# LOC691828 (Protein LOC691828) in Rattus norvegicus [M0RA79]

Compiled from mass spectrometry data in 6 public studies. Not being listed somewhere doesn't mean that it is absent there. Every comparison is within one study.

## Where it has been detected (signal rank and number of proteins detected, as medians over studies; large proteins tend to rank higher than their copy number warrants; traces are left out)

  periodontal ligament — #46 of 600 (1 study)
  blood plasma — #110 of 190 (1 study)
  bronchoalveolar lavage fluid — #270 of 470 (1 study)
  liver — #2400 of 4100 (1 study)

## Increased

  bile acid diet (1% w/w, 10 days) vs control diet, in colonic epithelial cells isolated from male Wistar Munich rats: 1.8-fold (n=5)

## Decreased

  doxorubicin vs saline, in hearts of young Sprague-Dawley rats, males and females pooled: 2.4-fold (n=6)